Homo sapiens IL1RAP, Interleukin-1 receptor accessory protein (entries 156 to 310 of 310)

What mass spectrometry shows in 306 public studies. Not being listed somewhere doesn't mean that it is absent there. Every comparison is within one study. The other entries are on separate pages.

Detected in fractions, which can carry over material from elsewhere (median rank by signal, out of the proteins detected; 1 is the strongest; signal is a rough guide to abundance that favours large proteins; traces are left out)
- HaCaT cells, cell surface | rank 39 of 1100 (1 study)
- Ewing sarcoma xenograft tumors, plasma membrane (Homo sapiens with Mus musculus) | rank 110 of 1800 (1 study)
- CD14+ monocytes, cell surface | rank 59 of 500 (1 study)
- monocytes, cell surface | rank 61 of 500 (1 study)
- REH cells, cell surface | rank 130 of 2300 (1 study)
- N/TERT keratinocytes, cell surface | rank 150 of 2800 (1 study)
- blood plasma, perchloric acid-soluble fraction | rank 73 of 660 (1 study)
- HF-TERT fibroblasts, cell surface (Homo sapiens with human cytomegalovirus) | rank 140 of 1700 (1 study)
- amniotic fluid, extracellular vesicles | rank 230 of 4100 (2 studies, 140 to 320)
- pancreatic stellate cells, cell surface | rank 190 of 1800 (1 study)
- colorectal cancer organoids, culture medium | rank 280 of 3700 (1 study)
- blood plasma, depleted of abundant proteins | rank 160 of 1000 (10 studies, middle half 140 to 230)
- TOM-1 cells, cell surface | rank 250 of 2300 (1 study)
- HFFF-TERT fibroblasts, cell surface | rank 240 of 1900 (2 studies, 190 to 280)
- KOPN-8 cells, cell surface | rank 270 of 2100 (1 study)
- blood serum, depleted of abundant proteins | rank 180 of 870 (5 studies, 91 to 200)
- MOLM-14 cells, extracellular vesicles | rank 330 of 2800 (1 study)
- metastatic melanoma tissue, extracellular vesicles | rank 490 of 6000 (1 study)
- B-ALL cell lines, cell surface | rank 180 of 750 (1 study)
- SEM cells, cell surface | rank 360 of 2400 (1 study)
- HepG2 cells, mitochondria | rank 320 of 1700 (1 study)
- BEL-1 cells, cell surface | rank 400 of 2300 (1 study)
- PANC-1 cells, cell surface | rank 320 of 1400 (1 study)
- plasma cells, cell surface | rank 610 of 3500 (1 study)
- iPSC-derived astrocytes, culture medium | rank 640 of 3100 (1 study)
- iPSC-derived astrocytes, extracellular vesicles | rank 590 of 2700 (1 study)
- MDA-MB-231 cells, culture medium | rank 620 of 3000 (1 study)
- SUP-B15 cells, cell surface | rank 570 of 2300 (1 study)
- RS4;11 cells, cell surface | rank 610 of 2600 (1 study)
- BV-173 cells, cell surface | rank 600 of 2500 (1 study)
- nasal epithelial cells, mucus | rank 820 of 4000 (1 study)
- T128 cells, cell surface | rank 740 of 2800 (1 study)
- bronchial epithelial cells, mucus | rank 960 of 4000 (1 study)
- iPSC-derived astrocytes, extracellular vesicles (Homo sapiens with JC polyomavirus) | rank 1000 of 3600 (1 study)
- HEK293T cells, REEP5-positive ER membrane vesicles | rank 1100 of 3700 (1 study)
- SW480 cells, culture medium | rank 1300 of 5100 (1 study)

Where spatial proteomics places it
- plasma membrane | U2OS cells, SGBS preadipocytes, THP-1 cells

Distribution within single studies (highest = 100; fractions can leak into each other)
- upper aerodigestive tract cancer cell lines 100, skin cancer cell lines 79, bone cancer cell lines 65, thyroid cancer cells 56, down to soft tissue cancer cell lines 13
- BT-549 cells 100, HCC1937 cells 73, HCC70 cells 47, HCC1954 cells 36, down to MCF7 cells 21
- BT-549 cells 100, HCC1937 cells 51, MDA-MB-231 cells 39, MDA-MB-468 cells 28, down to SUM185PE cells 23
- REH cells cell surface 100, TOM-1 cells cell surface 48, KOPN-8 cells cell surface 27, SEM cells cell surface 25, down to RS4;11 cells cell surface 11
- MV4-11 cells 100, EOL-1 cells 35, MM6 cells 35, HL-60 cells 33, down to ME-1 cells 7
- SH-4 cells 100, SK-MEL-3 cells 60, G-361 cells 26, RPMI-7951 cells 12, down to SK-MEL-1 cells 7
- Kasumi-10 cells 100, COG-LL-355h cells 96, DND-41 cells 88, MHH-CALL-4 cells 61, down to MHH-CALL-3 cells 14
- KYSE-270 cells 100, SU.86.86 cells 17
- Huh7 cells 100, SNU-387 cells 91, SNU-182 cells 74, Hep3B cells 71, down to HLE cells 1
- Huh7 cells 100, SNU-387 cells 90, SNU-182 cells 75, Hep3B cells 71, down to HLE cells 1
- NCI-H1975 cells culture medium 100, NCI-H1437 cells culture medium 42, NCI-H23 cells culture medium 9
- fractions of blood plasma: depleted of abundant proteins 100, whole 47
- GIN8 cells membranes 100, GIN28 cells membranes 69, GIN31 cells membranes 33
- fractions of HEK293T cells: REEP5-positive ER membrane vesicles 100, microsomes 10, whole 8
- fractions of MDA-MB-231 cells: motile vesicles 100, small extracellular vesicles 84, blebbisomes 71, large extracellular vesicles 39

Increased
- CR-1-31-B (10 nM, 36 h) vs DMSO [human A375 melanoma cells]: quantified only in A375 CR-1-31-B (n=4)
- TGS1 knockdown vs control shRNA [human acute myeloid leukaemia cells]: 1.7-fold (n=3)
- embryoid body differentiation vs undifferentiated stem cells [embryoid bodies differentiated from human HS980 embryonic stem cells vs human HS980 embryonic stem cells]: 1.6-fold (n=3)
- YRDC knockdown vs control knockdown, both in high threonine medium [human GSC456 glioblastoma stem cells]: 1.3-fold (n=4)
- gefitinib-resistant HCC827/GR vs parental HCC827 [human HCC827 lung adenocarcinoma cells]: 1.6-fold (n=3)
- COX6B1 knockout vs wild type [human HEK293 cells]: 2-fold (n=3)
- ATP5F1B knockout vs wild type [human HEK293 cells]: 3.1-fold (n=3)
- SDHA knockout vs control [human HEK293 cells]: 2.3-fold (n=3)
- 14 days on 2D polystyrene vs day 0 [CD34-positive hematopoietic stem cells from mobilized peripheral blood of healthy donors, expanded in vitro]: 2.1-fold (n=4)
- 14 days on 3D PDMS scaffolds vs day 0 [CD34-positive hematopoietic stem cells from mobilized peripheral blood of healthy donors, expanded in vitro]: 2.1-fold (n=4)
- MVA infection with cytosine arabinoside (18 h) vs mock-infected [human HFFF-TERT telomerase-immortalised foreskin fibroblasts]: 2.1-fold (n=2)
- sodium butyrate plus IL-5 (5 days) vs undifferentiated [human HL-60 clone 15 cells]: 1.5-fold (n=4)
- hydrogen peroxide (2 h, lysed 24 h later) vs untreated [proliferative early-passage human IMR90 lung fibroblasts]: 2.6-fold (n=3)
- induced hepatocytes vs iPSCs, both control [induced hepatocytes differentiated from human iPSCs in culture vs human induced pluripotent stem cells]: quantified only in iHep control (n=5)
- day 1 vs day 0 of neuronal differentiation [H9 human embryonic stem cells differentiating into induced neurons by NGN2 induction]: 1.4-fold (n=2)
- day 2 vs day 0 of neuronal differentiation [H9 human embryonic stem cells differentiating into induced neurons by NGN2 induction]: 1.8-fold (n=2)
- day 4 vs day 0 of neuronal differentiation [H9 human embryonic stem cells differentiating into induced neurons by NGN2 induction]: 1.6-fold (n=2)
- day 7 of neuronal induction vs undifferentiated iPSCs [human iPSC-derived cells carrying doxycycline-inducible NGN2, cultured feeder-free]: 2.3-fold (n=3)
- day 14 of neuronal induction vs undifferentiated iPSCs [human iPSC-derived cells carrying doxycycline-inducible NGN2, cultured feeder-free]: 3.1-fold (n=3)
- day 17 of differentiation vs day 0 [human induced pluripotent stem cells differentiated into keratinocytes in culture]: 3.9-fold (n=5)
- LPS (24 h) vs unstimulated [human iPSC-derived macrophages (KOLF2 line) differentiated in culture]: 1.7-fold (n=3)
- day 11 of differentiation vs day 0 iPSCs [human Ff-I01 iPSCs differentiated into hepatocyte-like cells in 2D culture]: 2.4-fold (n=3)
- day 13 of differentiation vs day 0 iPSCs [human Ff-I01 iPSCs differentiated into hepatocyte-like cells in 2D culture]: 13-fold (n=3)
- day 17 of differentiation vs day 0 iPSCs [human Ff-I01 iPSCs differentiated into hepatocyte-like cells in 2D culture]: 40-fold (n=2)
- day 21 of differentiation vs day 0 iPSCs [human Ff-I01 iPSCs differentiated into hepatocyte-like cells in 2D culture]: 29-fold (n=3)
- CL1-5 cell line vs CL1-0 cell line [membrane proteins from human lung adenocarcinoma cell lines]: quantified only in CL1-5 (n=3)
- cisplatin-resistant vs cisplatin-sensitive [human MDA-MB-231 triple-negative breast cancer cells]: 1.8-fold (n=3)
- palbociclib (7 days) vs DMSO, in serum-containing medium [human MDA-MB-231 breast cancer cells]: 2.6-fold (n=2)
- palbociclib (7 days) vs DMSO, serum-free medium for the last 24 h [human MDA-MB-231 breast cancer cells]: 1.9-fold (n=3)
- doxycycline-induced CTTN knockdown vs uninduced [Mel-167 circulating melanoma tumor cell line with doxycycline-inducible CTTN shRNA]: 1.8-fold (n=3)
- TGFb1 (20 ng/ml, 5 h) vs untreated, both with control siRNA [conditioned medium of immortalized Duchenne muscular dystrophy human myotubes]: 5.1-fold (n=3)
- TGFb1 (20 ng/ml, 5 h) vs untreated, both with SETDB1 knockdown [conditioned medium of immortalized Duchenne muscular dystrophy human myotubes]: 2.7-fold (n=3)
- BCL2 inhibitor (72 h) vs DMSO [human high-grade serous ovarian cancer cells]: 2.4-fold (n=3)
- day 59 duct-like organoids vs day 13 pancreatic progenitors [pancreatic cells differentiated in vitro from human embryonic stem cell line HUES8]: 2.8-fold (n=3)
- ZNF217 knockout vs wild type [human RC-K8 lymphoma cell clones]: 2.4-fold (n=4)
- 12 h after enzymatic dissociation vs undissociated monolayer [human induced pluripotent stem cell-derived retinal pigment epithelium monolayers]: 1.4-fold (n=3)
- EZH2 inhibitor vs DMSO [human SU-DHL-6 diffuse large B cell lymphoma cells]: 1.7-fold (n=4)
- DOT1L inhibitor plus EZH2 inhibitor vs DMSO [human SU-DHL-6 diffuse large B cell lymphoma cells]: 1.6-fold (n=4)
- 40 nM bis-HTE-dd-cGAMP for 18 h vs untreated [human THP-1 monocytic cells]: 2.2-fold (n=4)
- MVA infection (12 h) vs mock-infected (12 h) [PMA-differentiated human THP-1 macrophages]: 1.5-fold (n=2)
- MVA infection with cytosine arabinoside (12 h) vs mock-infected (12 h) [PMA-differentiated human THP-1 macrophages]: 1.4-fold (n=2)
- 2% DMSO vs N2B27 medium without DMSO [human naive pluripotent stem cells differentiated in 2D culture toward trophectoderm]: 1.7-fold
- reconditioning with whole blood vs decellularized [tissue-engineered human veins]: 2.2-fold (n=15)
- GRASP55 knockout vs wild type [secreted proteins in culture medium of human WI-26 fibroblasts]: 1.6-fold (n=4)

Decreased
- 22Rv1 prostate cancer cells vs benign RWPE-1 cells, both in MEM [human 22Rv1 prostate cancer cells vs human RWPE-1 benign prostate epithelial cells]: quantified only in RWPE-1 MEM (n=3)
- riboflavin-deficient vs 1 µM riboflavin medium, 144 h [human A375 melanoma cells]: 2.2-fold (n=5)
- doxycycline-induced EWSR1-FLI1 knockdown vs untreated [human A673 Ewing sarcoma cells with doxycycline-inducible EWSR1-FLI1 shRNA]: 1.7-fold (n=3)
- term vs second trimester gestation [extracellular vesicles isolated from human amniotic fluid]: 22-fold (n=6)
- COVID-19 patients vs healthy controls [high-abundance-protein-depleted serum from adult humans]: 1.5-fold (n=7)
- triple-negative breast tumor vs matched adjacent non-tumor tissue [surgically resected breast tissue from patients with triple-negative breast cancer]: 2.3-fold (n=9)
- STBD1 siRNA knockdown vs control siRNA [human clear cell renal cell carcinoma (ccRCC) cell line cells]: 4.8-fold (n=3)
- IFNα2a vs untreated [cell surface-enriched proteins from primary human CD14+ monocytes cultured overnight]: 2.1-fold (n=5)
- doxycycline-induced EWSR1-FLI1 knockdown vs untreated [human CHLA-10 Ewing sarcoma cells with doxycycline-inducible EWSR1-FLI1 shRNA]: 1.6-fold (n=3)
- doxycycline-induced EWSR1-ERG knockdown vs untreated [human CHLA-25 Ewing sarcoma cells with doxycycline-inducible EWSR1-ERG shRNA]: 2.4-fold (n=3)
- leader vs follower subpopulation [conditioned medium of human H1299 leader subpopulation cells vs conditioned medium of human H1299 follower subpopulation cells]: 4.1-fold (n=4)
- doxycycline-induced EWSR1-FLI1 knockdown vs untreated [human EW-1 Ewing sarcoma cells with doxycycline-inducible EWSR1-FLI1 shRNA]: 1.7-fold (n=3)
- doxycycline-induced EWSR1-FLI1 knockdown vs untreated [human EW-22 Ewing sarcoma cells with doxycycline-inducible EWSR1-FLI1 shRNA]: 2.9-fold (n=3)
- 5 uM alpha-amanitin (24 h) vs DMSO control [secretome (conditioned medium) of human Huh-7 cells]: 1.9-fold (n=2)
- Inflachromene (5 days) vs untreated [proliferative early-passage human IMR90 lung fibroblasts]: 5.7-fold (n=3)
- day 12 vs day 0 of neuronal differentiation [H9 human embryonic stem cells differentiating into induced neurons by NGN2 induction]: 1.5-fold (n=2)
- iPSC 201B7 vs parental dermal fibroblasts [human induced pluripotent stem cells 201B7 vs human dermal fibroblasts HDF1388 in culture]: 8.6-fold (n=3)
- passage 0 vs day 17 of differentiation [human induced pluripotent stem cells differentiated into keratinocytes in culture]: 1.9-fold (n=5)
- chronic BRAF-inhibitor resistant vs parental, both DMSO-treated [human K029A melanoma cells]: 1.7-fold (n=3)
- LNCaP prostate cancer cells vs benign RWPE-1 cells, both in MEM [human LNCaP prostate cancer cells vs human RWPE-1 benign prostate epithelial cells]: 1.6-fold (n=3)
- 10 nM R1881 vs ethanol vehicle [human LNCaP cells grown in charcoal-stripped serum medium]: 5.3-fold (n=3)
- large cell neuroendocrine carcinoma vs adenocarcinoma [early-stage non-small cell lung cancer tumours]: 1.3-fold (n=10)
- palbociclib (7 days) vs DMSO [serum-free culture medium of human MDA-MB-231 breast cancer cells]: 1.5-fold (n=3)
- doxycycline-induced EWSR1-FLI1 knockdown vs untreated [human MHH-ES-1 Ewing sarcoma cells with doxycycline-inducible EWSR1-FLI1 shRNA]: 2.9-fold (n=3)
- IFN-γ (48 h) vs no IFN-γ, both with negative control siRNA [human NCI-H1944 lung adenocarcinoma cells]: 1.3-fold (n=3)
- IFN-γ (48 h) vs no IFN-γ, both with PTP4A1 siRNA [human NCI-H1944 lung adenocarcinoma cells]: 1.4-fold (n=3)
- PC3 prostate cancer cells vs benign RWPE-1 cells, both in MEM [human PC3 prostate cancer cells vs human RWPE-1 benign prostate epithelial cells]: 2.8-fold (n=3)
- doxycycline-induced EWSR1-FLI1 knockdown vs untreated [human RD-ES Ewing sarcoma cells with doxycycline-inducible EWSR1-FLI1 shRNA]: 1.7-fold (n=3)
- day 3 vs day 0 of neuronal induction, 3D culture [human ReNcell neural stem cells differentiated into neurons]: 1.5-fold (n=2)
- day 8 vs day 0 of neuronal induction, 3D culture [human ReNcell neural stem cells differentiated into neurons]: 1.3-fold (n=2)
- day 18 vs day 0 of neuronal induction, 3D culture [human ReNcell neural stem cells differentiated into neurons]: 1.4-fold (n=2)
- doxycycline-induced EWSR1-FLI1 knockdown vs untreated [human RH-1 Ewing sarcoma cells with doxycycline-inducible EWSR1-FLI1 shRNA]: 1.6-fold (n=3)
- PMA-differentiated M0 macrophages vs undifferentiated THP-1 monocytes [PMA-differentiated human THP-1 macrophages vs human THP-1 cells]: 2.2-fold (n=3)
- CKD stage 5 vs CKD stage 1 [urine of adult people]: 2.4-fold (n=9)
- 100 mM ethanol for 48 h vs untreated [human VL-17A cells (HepG2 derivative overexpressing alcohol dehydrogenase and CYP2E1)]: 1.7-fold (n=5)

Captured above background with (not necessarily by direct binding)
- HA-ATL3 pull-down vs HA tag alone, mock-infected [anti-HA pull-downs from human A549 cells constitutively expressing HA-tagged proteins]: quantified only in ATL3 mock (n=4)
- HA-ATL3 pull-down vs HA tag alone, dengue virus 2 infected [anti-HA pull-downs from human A549 cells constitutively expressing HA-tagged proteins]: quantified only in ATL3 DV (n=4)
- anti-PD-L1 proximity biotinylation pull-down vs IgG1 isotype control [streptavidin pull-downs of surface proximity-biotinylated proteins from human BLM melanoma cells]: 5.6-fold (n=3)
- biotinylated glycoproteins vs non-biotinylated background, parental cells [culture medium of human 293T cells]: quantified only in PAR secretome (n=4)
- biotinylated glycoproteins vs non-biotinylated background, TECPR2 mutant cells [culture medium of human 293T cells]: quantified only in MUT secretome (n=4)
- Ac4GalNAz-labelled pull-down vs vehicle (DMSO) pull-down [streptavidin pull-downs of newly synthesized extracellular matrix proteins from human NCI-H358 lung carcinoma cell tumoroids]: quantified only in tumoroid Ac4GalNAz (n=4)

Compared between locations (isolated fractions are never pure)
- extracellular vesicles vs neat plasma [Homo sapiens blood plasma]: 5.3-fold lower (n=2, technical repeats)
- membrane/organelle fraction vs cytosol, resting cells [Homo sapiens CD4+ T cells]: 1.9-fold higher (n=3)
- 30,000 g pellet vs 10,000 g pellet [extracellular vesicles from conditioned medium of human Jurkat cells]: 1.9-fold higher (n=3)
- 100,000 g pellet vs 10,000 g pellet [extracellular vesicles from conditioned medium of human Jurkat cells]: 2.8-fold higher (n=3)
- KURAMOCHI vs OVSAHO cells [Homo sapiens]: 1.7-fold higher (n=6)
- KURAMOCHI vs NIHOVCAR3 cells [Homo sapiens]: 2.2-fold higher (n=6)
- KURAMOCHI vs CAOV3 cells [Homo sapiens]: quantified only in KURAMOCHI (n=6)
- CD44-negative GLAST-negative oligodendrocyte-like cells vs CD44-positive GLAST-positive astrocyte-like cells [sorted cells of the IDH1-mutant astrocytoma-derived line LGG275 after growth factor withdrawal]: 1.9-fold lower (n=3)
- RS4;11 B-ALL cells vs EBV B lymphoblastoid cells [Homo sapiens cell surface]: quantified only in RS4;11 (n=3)
- extracellular vesicles vs whole cell lysate [Homo sapiens trophectoderm stem cells]: quantified only in EVs (n=6)

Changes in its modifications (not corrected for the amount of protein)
- S556 phosphorylation (Q9NPH3): cisplatin for 24 h vs untreated, V5-CT45 cells [human OVCAR5 ovarian cancer cells]: 3.6-fold higher (n=4)
- S556 and/or S557 phosphorylation (Q9NPH3): monkeypox virus infection (24 h) vs mock [human foreskin fibroblast HFF-1 cells]: 1.7-fold higher (n=5)
- S557 phosphorylation (Q9NPH3): hypoxia and glucose deprivation vs normoxia and glucose-replete [human 5637 bladder cancer cells]: 2.2-fold higher (n=3)
- S557 phosphorylation (Q9NPH3): 10% serum (10 min) vs untreated [human ML-1 cells]: 2.8-fold lower (n=4)
- S557 phosphorylation (Q9NPH3): 2 µM rosiglitazone vs solvent control [differentiated human SGBS adipocytes at day 12]: quantified only in solvent (n=4)
- S557 phosphorylation (Q9NPH3): differentiated adipocytes (solvent) vs preadipocytes [differentiated human SGBS adipocytes at day 12 vs human SGBS preadipocytes]: quantified only in solvent (n=4)
- S557 phosphorylation (Q9NPH3): 10 µM ALGERNON (72 h) vs untreated [human U251 glioblastoma cells]: 1.7-fold higher (n=4)
- S566 phosphorylation (Q9NPH3): overnight delay vs direct processing, both snap-frozen [mononuclear cells from acute myeloid leukemia patient blood, snap-frozen]: quantified only in overnight, snap-frozen (n=2)